Effect of Zika virus infection on VCP/p97-associated proteins in human Huh7.5 hepatoma cells

HA-tagged VCP (p97) was immunoprecipitated from Huh7.5 hepatoma cells infected with Zika virus (strain H/PF/2013) for two days or mock-infected. VCP is an ATPase that extracts ubiquitinated proteins from the ER membrane during ER-associated degradation and is needed for flavivirus replication organelle biogenesis, which extensively remodels the ER.

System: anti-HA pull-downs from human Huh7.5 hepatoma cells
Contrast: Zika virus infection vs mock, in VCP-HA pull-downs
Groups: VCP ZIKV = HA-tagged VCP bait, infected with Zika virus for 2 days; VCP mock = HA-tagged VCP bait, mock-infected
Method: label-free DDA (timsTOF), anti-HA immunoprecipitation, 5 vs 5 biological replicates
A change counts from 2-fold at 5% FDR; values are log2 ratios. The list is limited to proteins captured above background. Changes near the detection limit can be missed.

Of 614 proteins compared, 1 was higher and 9 lower in “VCP ZIKV” than in “VCP mock”.

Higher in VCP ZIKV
gene_name,protein_name,log2_fold_change,replicates_agreeing
RPL13,Large ribosomal subunit protein eL13,+1.3,5/5

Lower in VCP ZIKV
gene,name,log2_fold_change,replicates_agreeing
AMFR,E3 ubiquitin-protein ligase AMFR,-5.0,5/5
SYVN1,E3 ubiquitin-protein ligase synoviolin,-2.4,5/5
DNAJA1,DnaJ homolog subfamily A member 1,-2.3,5/5
DDX5,Probable ATP-dependent RNA helicase DDX5,-2.2,5/5
UBAC2,Ubiquitin-associated domain-containing protein 2,-1.9,5/5
ERLIN2,Erlin-2,-1.4,5/5

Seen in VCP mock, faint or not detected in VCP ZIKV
gene,description,replicates_detected
AUP1,Lipid droplet-regulating VLDL assembly factor AUP1,4/5
HMGCR,3-hydroxy-3-methylglutaryl-coenzyme A reductase,5/5
FADS1,Acyl-CoA (8-3)-desaturase,5/5

The proteins that fall with infection are mostly ER-membrane ERAD components, such as the E3 ligases AMFR and SYVN1, UBAC2, ERLIN2 and AUP1, together with the sterol-regulated ERAD substrate HMGCR. The same proteins also drop in background pull-downs from infected cells, so part of the change may reflect lower cellular levels of these ER proteins during infection rather than a loss of binding to VCP.